# Homo sapiens Lysine-specific histone demethylase 2 (KDM1B) [Q8NB78]

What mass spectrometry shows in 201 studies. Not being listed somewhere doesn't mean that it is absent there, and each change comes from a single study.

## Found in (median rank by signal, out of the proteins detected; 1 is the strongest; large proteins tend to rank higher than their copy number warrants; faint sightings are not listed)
  oocytes	#370 of 1900 (1 study)
  2-cell embryo	#1200 of 6100 (1 study)
  mammary xenograft tumor (Homo sapiens with Mus musculus)	#1500 of 8100 (1 study)
  D283 Med cells	#1800 of 9600 (1 study)
  germinal vesicle oocytes	#1400 of 6000 (1 study)
  SK-MEL-239 cells	#1600 of 4700 (1 study)
  OCI-AML2 cells	#1500 of 4400 (1 study)
  H1688 cells	#1100 of 2200 (1 study)
  iPSC-derived neuronal cells	#2200 of 7600 (1 study)
  iPSC-derived neural cells	#2300 of 8300 (1 study)
  SW620 cells	#2400 of 6500 (1 study)
  Flp-In T-REx 293 cells	#2800 of 8300 (1 study)
  KCNR cells	#2900 of 8700 (1 study)
  Mast97 cells	#3000 of 8700 (1 study)
  THP-1 macrophages (Homo sapiens with Vaccinia virus)	#2800 of 7200 (1 study)
  MAST109 cells	#3100 of 8700 (1 study)
  Merkel cell carcinoma xenograft tumor (Homo sapiens with Mus musculus)	#3500 of 11000 (1 study)
  urothelial cells (Homo sapiens with BK polyomavirus)	#3000 of 7500 (1 study)
  urothelial cells	#3000 of 7500 (1 study)
  induced neurons	#3100 of 7800 (2 studies, 2700 to 3500)
  ovarian clear cell carcinoma cells	#3000 of 6100 (1 study)
  renal proximal tubular epithelial cells (Homo sapiens with BK polyomavirus)	#3300 of 7500 (1 study)
  renal proximal tubular epithelial cells	#3300 of 7500 (1 study)
  NALM-6 cells	#3500 of 8100 (1 study)
  K029A cells	#3200 of 6600 (1 study)
  cardiac organoids	#3300 of 6600 (1 study)
  fibroblasts (Homo sapiens with Murine respirovirus)	#3500 of 7300 (1 study)
  HL-60 cells	#3100 of 5900 (1 study)
  BT-20 cells	#3800 of 8100 (1 study)
  gastric cancer cell lines	#3600 of 7500 (1 study)
  MEL202 R625G-DEG cells	#3800 of 7900 (1 study)
  LS180 cells	#4400 of 11000 (1 study)
  SUM159PT cells	#3400 of 6400 (1 study)
  KYSE-270 cells	#3900 of 8300 (1 study)
  COR-L24 cells	#4000 of 8500 (1 study)
  U937 cells	#3300 of 5800 (2 studies, 2800 to 3800)
  CD4+ T cells	#3800 of 7700 (1 study)
  1321N1 cells	#4500 of 11000 (1 study)
  midbrain organoids	#3500 of 6300 (1 study)
  RC-K8 cells	#3900 of 7800 (1 study)
  MDA-MB-468 cells	#4200 of 8800 (2 studies, 3700 to 4600)
  TIG-3 cells	#3600 of 6700 (1 study)
  HEK293T cells	#3800 of 7200 (12 studies, middle half 3500 to 4200)
  iPSC-derived neurons	#4100 of 8200 (2 studies, 3300 to 4800)
  SH-SY5Y cells	#4200 of 8700 (7 studies, 2600 to 5900)
  HT-29 cells	#4300 of 9100 (3 studies, 2500 to 5600)
  iPSC-derived macrophages	#4300 of 9100 (1 study)
  NB1 cells	#4200 of 8300 (2 studies, 3000 to 5300)
  iPSC-derived dopaminergic neurons	#4300 of 8800 (1 study)
  medulloblastoma tumor	#4200 of 8300 (1 study)
  fibroblasts	#4000 of 7500 (2 studies, 3400 to 4600)
  neurons	#3500 of 5800 (1 study)
  Hs 578T cells	#3500 of 5500 (1 study)
  293T cells	#4100 of 7600 (1 study)
  N/TERT-1 keratinocytes	#3900 of 6900 (1 study)
  293T cells (Homo sapiens with Severe acute respiratory syndrome coronavirus 2)	#4100 of 7600 (1 study)
  K562 cells	#3900 of 7100 (11 studies, middle half 3400 to 4500)
  NCI-H660 cells	#4600 of 9500 (1 study)
  HFFF-TERT fibroblasts (Homo sapiens with human cytomegalovirus)	#4000 of 7300 (1 study)
  TEX cells	#3900 of 6800 (1 study)
  OCI-Ly1 cells	#4200 of 7900 (1 study)
  MCF-7 cells	#4200 of 7800 (7 studies, 3000 to 4900)
  cerebral organoids	#4100 of 7300 (2 studies, 3400 to 4700)
  Huh7 cells (Homo sapiens with Severe acute respiratory syndrome coronavirus 2)	#4200 of 7600 (1 study)
  LNCaP cells	#4500 of 8800 (1 study)
  blastocyst	#3700 of 5800 (1 study)
  HEK293 cells	#4200 of 7400 (12 studies, middle half 3700 to 4500)
  giant cell tumor of bone cells	#4100 of 7000 (1 study)
  SKOV3-IP1 cells	#3900 of 6300 (1 study)
  HFFF-TERT fibroblasts	#4100 of 6900 (2 studies, 2700 to 5400)
  HAP1 cells	#4100 of 7100 (5 studies, 2200 to 5500)
  osteosarcoma cells	#4200 of 7100 (1 study)
  HFFF-TERT fibroblasts (Homo sapiens with Vaccinia virus)	#4100 of 6900 (2 studies, 2800 to 5400)
  ovarian tumor	#4300 of 7300 (1 study)
  colorectal cancer organoids	#3900 of 6200 (1 study)
  BT-474 cells	#4300 of 7300 (2 studies, 3300 to 5300)
  SK-N-BE(2) cells	#4100 of 6600 (2 studies, 3500 to 4700)
  melanoma cells	#4300 of 7400 (1 study)
  double-positive cells	#3800 of 5800 (1 study)
  SK-MEL-28 cells	#5300 of 11000 (1 study)
  HCT116 cells	#4800 of 8800 (4 studies, 4100 to 5800)
  medulloblastoma	#4500 of 7700 (2 studies, 4100 to 4800)
  GP2d cells	#4200 of 6700 (1 study)
  MOLT-4 cells	#4000 of 6100 (1 study)
  THP-1 cells	#3900 of 6000 (2 studies, 3200 to 4700)
  bone marrow mesenchymal stem cells	#4300 of 7100 (1 study)
  A2780 cells	#4400 of 7300 (1 study)
  T-ALL cells	#4500 of 7500 (1 study)
  RCC4 cells	#4200 of 6300 (1 study)
  LM2 cells	#4500 of 7400 (1 study)
  Jurkat cells	#4600 of 7600 (4 studies, 2900 to 5600)
  neural progenitor cells	#4300 of 6700 (2 studies, 3800 to 4900)
  embryoid bodies	#5100 of 9000 (1 study)
  prostate cancer cells	#5300 of 9600 (1 study)
  skin tumor	#4400 of 6500 (1 study)
  induced pluripotent stem cells	#4800 of 8000 (2 studies, 4500 to 5200)
  NCI-H1568 cells	#4600 of 7200 (1 study)
  BT-549 cells	#4700 of 7500 (1 study)
  Huh7 cells	#4800 of 7600 (5 studies, 4200 to 5700)
  TT cells	#4900 of 8100 (1 study)
  cancer cell lines	#4600 of 6900 (2 studies, 4300 to 4800)
  DLD-1 cells	#5000 of 8100 (2 studies, 4500 to 5400)
  Huh7 cells (Homo sapiens with SARS coronavirus)	#4400 of 6500 (1 study)
  valve interstitial cells	#4800 of 7600 (1 study)
  PC-3 cells	#5300 of 9000 (1 study)
  MIA PaCa-2 cells	#5200 of 8600 (1 study)
  Ishikawa cells	#4700 of 6800 (1 study)
  QBI-293 cells	#4700 of 7000 (1 study)
  DAOY cells	#4800 of 7000 (1 study)
  U2OS cells	#5300 of 8700 (3 studies, 4500 to 5900)
  BE(2)-C cells	#4900 of 7400 (1 study)
  WM239A cells	#4800 of 7100 (1 study)
  embryonic stem cells	#5500 of 9300 (2 studies, 5300 to 5700)
  mesangial cells	#4700 of 6800 (1 study)
  A549 cells (Homo sapiens with Influenza A virus)	#5300 of 8600 (1 study)
  SU.86.86 cells	#5100 of 7900 (1 study)
  iPSC-derived cardiomyocytes	#6100 of 11000 (1 study)
  osteoblasts	#4900 of 7100 (1 study)
  HT-1080 cells	#5400 of 8500 (2 studies, 5000 to 5800)
  lymphoma cell lines	#5600 of 9100 (1 study)
  MD55A3 cells	#5200 of 7700 (1 study)
  A375 cells	#5300 of 8100 (3 studies, 2500 to 6100)
  MV4-11 cells	#5100 of 7400 (3 studies, 4400 to 5400)
  trophectoderm-like cells	#5500 of 8600 (1 study)
  foreskin fibroblasts	#5600 of 9000 (1 study)
  HepG2 cells	#5400 of 8200 (3 studies, 5300 to 5500)
  LPS141 cells	#5500 of 8200 (1 study)
  LP-1 cells	#5500 of 8100 (1 study)
  colorectal tumor	#6100 of 10000 (1 study)
  PANC-1 cells	#5700 of 8500 (2 studies, 5600 to 5800)
  HaCaT cells	#5700 of 8400 (1 study)
  JJN-3 cells	#5700 of 8400 (1 study)
  MDA-MB-231 cells	#6100 of 9500 (2 studies, 5500 to 6600)
  SW1463 cells	#5800 of 8600 (1 study)
  MM.1S cells	#5800 of 8300 (1 study)
  NCI-H929 cells	#5900 of 8500 (1 study)
  T-REx-293 cells	#6200 of 8900 (1 study)
  kidney tubular epithelial cells	#6400 of 9200 (1 study)

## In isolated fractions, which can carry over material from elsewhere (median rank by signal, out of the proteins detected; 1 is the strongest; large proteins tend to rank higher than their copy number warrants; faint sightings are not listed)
  HEK293 cells, chromatin	#750 of 4500 (1 study)
  Huh7 cells, nucleus	#1300 of 4200 (1 study)

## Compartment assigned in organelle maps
  nucleus	NCI-H1568 cells, NCI-H2009 cells, NCI-H727 cells, HEK293 cells, iNeurons
  nucleus, including speckles	HCC827 cells

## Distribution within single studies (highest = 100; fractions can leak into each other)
  KYSE-270 cells 100, COR-L24 cells 97, TT cells 54, SU.86.86 cells 37
  fractions of neural stem cells: nucleus 100, whole 8, cytosol 7

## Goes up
  surgically resected breast tissue from patients with triple-negative breast cancer; triple-negative breast tumor vs matched adjacent non-tumor tissue: 1.5-fold (n=9)
  10-week cortical organoids differentiated from human induced pluripotent stem cells vs human induced pluripotent stem cells (UCLiOO017-A-1 line); cortical organoids (IDMA medium) vs undifferentiated iPSCs: quantified only in IDMA organoid (n=3)
  human neural stem cells differentiated in culture for 14 days vs human neural stem cells in culture; 14 days of differentiation (PBS) vs undifferentiated: 1.5-fold (n=3)
  embryoid bodies differentiated from human H9 embryonic stem cells vs human H9 embryonic stem cells; embryoid body differentiation vs undifferentiated stem cells: 1.4-fold (n=3)
  embryoid bodies differentiated from human HS980 embryonic stem cells vs human HS980 embryonic stem cells; embryoid body differentiation vs undifferentiated stem cells: 1.4-fold (n=3)
  human HEK293T cells; chronic heat stress 39 °C for 4 days vs 37 °C, wild type: 1.5-fold (n=3)
  human HT-1080 cells; NCGC-6782 (1 µM, 24 h) vs DMSO: 1.5-fold (n=4)
  human hiPSC-derived Ngn2-induced neurons vs human hiPSCs; Ngn2-induced neurons (18 days) vs hiPSCs: 5.6-fold (n=2)
  H9 human embryonic stem cells differentiating into induced neurons by NGN2 induction; day 2 vs day 0 of neuronal differentiation: 1.3-fold (n=2)
  H9 human embryonic stem cells differentiating into induced neurons by NGN2 induction; day 4 vs day 0 of neuronal differentiation: 2.5-fold (n=2)
  H9 human embryonic stem cells differentiating into induced neurons by NGN2 induction; day 6 vs day 0 of neuronal differentiation: 2.6-fold (n=2)
  H9 human embryonic stem cells differentiating into induced neurons by NGN2 induction; day 8 vs day 0 of neuronal differentiation: 2.9-fold (n=2); this study has 2 more such comparisons
  human iPSC-derived cells carrying doxycycline-inducible NGN2, cultured feeder-free; day 7 of neuronal induction vs undifferentiated iPSCs: 3.9-fold (n=3)
  human iPSC-derived cells carrying doxycycline-inducible NGN2, cultured feeder-free; day 14 of neuronal induction vs undifferentiated iPSCs: 4-fold (n=3)
  human induced pluripotent stem cells differentiated into keratinocytes in culture; day 17 of differentiation vs day 0: 2-fold (n=5)
  human KOLF2.1J iPSCs differentiated into neurons in culture; day 3 of neuronal differentiation vs undifferentiated iPSCs: 4.3-fold (n=5)
  human KOLF2.1J iPSCs differentiated into neurons in culture; day 7 of neuronal differentiation vs undifferentiated iPSCs: 5.4-fold (n=5)
  human KOLF2.1J iPSCs differentiated into neurons in culture; day 10 of neuronal differentiation vs undifferentiated iPSCs: 3.2-fold (n=5)
  human KOLF2.1J iPSCs differentiated into neurons in culture; day 14 of neuronal differentiation vs undifferentiated iPSCs: 3-fold (n=5); this study has 2 more such comparisons
  human NGN3-inducible iPSC-derived neurons (NGN3m line) differentiated in culture; day 5 vs day 0 of doxycycline-induced NGN3 differentiation: quantified only in Day 5 (n=3)
  human Jurkat T cells; activation for 6 h vs unstimulated: 1.7-fold (n=3)
  early-stage non-small cell lung cancer tumours; large cell neuroendocrine carcinoma vs adenocarcinoma: 1.6-fold (n=10)
  human THP-1 cells; Semliki Forest virus infection vs mock: 1.7-fold (n=4)

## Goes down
  human A375 melanoma cells; riboflavin-deficient vs 1 µM riboflavin medium, 144 h: 5-fold (n=5)
  human A375 melanoma cells; CR-1-31-B (10 nM, 36 h) vs DMSO: 1.8-fold (n=4)
  primary B cells isolated from human peripheral blood and cultured; EBV infection (2 days) vs uninfected: 1.7-fold (n=3)
  primary B cells isolated from human peripheral blood and cultured; EBV infection (4 days) vs uninfected: 1.6-fold (n=3)
  primary B cells isolated from human peripheral blood and cultured; EBV infection (7 days) vs uninfected: 1.6-fold (n=3)
  primary B cells isolated from human peripheral blood and cultured; EBV infection (14 days) vs uninfected: 1.6-fold (n=3)
  primary B cells isolated from human peripheral blood and cultured; EBV infection (28 days) vs uninfected: 1.5-fold (n=3)
  human CD4+ T cells infected in vitro with wild-type HIV-1; tazemetostat vs DMSO, wild-type HIV-1 infection: 1.8-fold (n=6)
  cultured human cells; covalent PIN1 inhibitor CL41 vs DMSO: 1.3-fold (n=2)
  human HCT116 cells with auxin-inducible degron-tagged UPF1; auxin-induced UPF1 depletion (24 h) vs DMSO: 1.6-fold (n=4)
  proliferative early-passage human IMR90 lung fibroblasts; Inflachromene (5 days) vs untreated: 1.8-fold (n=3)
  human K029A melanoma cells; chronic BRAF-inhibitor resistant vs parental, both DMSO-treated: 2.1-fold (n=3)
  human LNCaP cells grown in charcoal-stripped serum medium; 10 nM R1881 vs ethanol vehicle: 1.8-fold (n=3)
  human MCF-7 breast cancer cells FACS-sorted from 3D spheroids; co-culture with neural progenitor cells vs spheroids alone: 1.3-fold (n=4)
  human MDA-MB-231 breast cancer cells; palbociclib (7 days) vs DMSO, in serum-containing medium: 1.5-fold (n=2)
  human MDA-MB-231 breast cancer cells; palbociclib (7 days) vs DMSO, serum-free medium for the last 24 h: 1.3-fold (n=3)
  human SK-N-BE2 neuroblastoma cells; VZV infection (30 h) vs uninfected: 1.5-fold (n=4)
  human U251 glioblastoma cells under continuous temozolomide treatment; temozolomide for 6 days vs untreated: 3-fold (n=5)
  human WERI-RB1 retinoblastoma cells; etoposide-resistant WERI-ETOR vs parental WERI-RB1: 2-fold (n=5)
  human WI-38 fibroblast cells; aging vs control: 2.1-fold

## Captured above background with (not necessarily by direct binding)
  RIME pull-downs from human 42D enzalutamide-resistant prostate cancer cells; ARNTL pull-down vs IgG, enzalutamide-resistant 42D cells: quantified only in ARNTL 42D (n=4)
  BioID streptavidin pull-downs of BirA*-GR from human Flp-In T-REx 293 cells vs streptavidin pull-downs of BirA* control from human Flp-In T-REx 293 cells; BirA*-GR pull-down vs BirA* alone, both with dexamethasone: 78-fold (n=2)
  RIME pull-downs from human LNCaP prostate cancer cells; ARNTL pull-down vs IgG, cells treated with enzalutamide for 48 h: quantified only in ARNTL enzalutamide (n=4)
  streptavidin pull-downs after antibody-targeted ProtA-Turbo biotinylation in human U937 cells; H3K9me3-targeted ProtA-Turbo vs IgG-targeted control: 10-fold (n=3)

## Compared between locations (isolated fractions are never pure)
  Homo sapiens CD4+ T cells; nucleus vs cytosol, resting cells: 5.9-fold higher (n=3)
  Homo sapiens foreskin fibroblasts; nuclear vs cytoplasmic fraction, mock-infected: 1.9-fold higher (n=3)
  Homo sapiens HEK293F cells; nuclear fraction vs cytoplasmic fraction: 10-fold higher (n=4)
  human neural stem cells; nucleus vs whole cell input: 10-fold higher (n=4)
  human neural stem cells; nucleus vs cytosol: 14-fold higher (n=4)

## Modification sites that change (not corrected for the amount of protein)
  S13 phosphorylation (Q8NB78): human A549 cells; HBSS starvation (1 h) vs fed DMEM: 2.9-fold higher (n=6)
  S13 phosphorylation (Q8NB78): human DLD-1 cells; 10% serum (10 min) vs untreated: 2.5-fold higher (n=4)
  S13 phosphorylation (Q8NB78): human OVCAR5 ovarian cancer cells; cisplatin for 24 h vs untreated, V5-CT45 cells: 3.2-fold higher (n=4)
  S13 phosphorylation (Q8NB78): human SU-DHL-4 cells; additional 10% serum (10 min) vs untreated: 2.8-fold higher (n=4)
  S13 phosphorylation (Q8NB78): human SW-480 colorectal adenocarcinoma cells; LB-100 (4 µM, 12 h) vs untreated: 2.1-fold higher (n=4)
  S17 phosphorylation (Q8NB78): human OE19 oesophageal adenocarcinoma cells; lapatinib (24 h) vs DMSO: 1.7-fold higher (n=3)
  S17 phosphorylation (Q8NB78): human pluripotent stem cells differentiating into cerebral organoids; 4 days vs 0 min of differentiation: 1.4-fold higher (n=4)
  S17 phosphorylation (Q8NB78): human pluripotent stem cells differentiating into cerebral organoids; 8 days vs 0 min of differentiation: 1.6-fold higher (n=4)
  S247 phosphorylation (Q8NB78): human retinal pigment epithelial cells; USP7 inhibitor (4 h) vs untreated: 1.4-fold lower (n=2)
  S247 phosphorylation (Q8NB78): human skin-derived mast cells cultured from skin; SCF (30 min) vs untreated: 1.9-fold lower (n=3)
  S247 phosphorylation (Q8NB78): human skin-derived mast cells cultured from foreskin tissue; SCF (30 min) vs untreated: 1.9-fold lower (n=3)
  S247 phosphorylation (Q8NB78): human pluripotent stem cells differentiating into cerebral organoids; 4 days vs 0 min of differentiation: 1.5-fold higher (n=4)
  S247 phosphorylation (Q8NB78): human pluripotent stem cells differentiating into cerebral organoids; 8 days vs 0 min of differentiation: 2.1-fold higher (n=4)
  S46 phosphorylation (Q8NB78): human PANC-1 pancreatic carcinoma cells; vvDD-IL2 vaccinia virus infection vs mock: 1.3-fold higher (n=4)